Danio rerio gak (Cyclin-G-associated kinase)

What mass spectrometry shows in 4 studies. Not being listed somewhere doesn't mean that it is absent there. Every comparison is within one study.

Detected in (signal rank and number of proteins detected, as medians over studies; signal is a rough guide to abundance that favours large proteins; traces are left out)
- PAC2 cells: rank 860 of 6400 (1 study)
- gastrointestinal tract: rank 1000 of 1700 (1 study)
- embryo: rank 3300 of 5700 (2 studies, 1600 to 4900)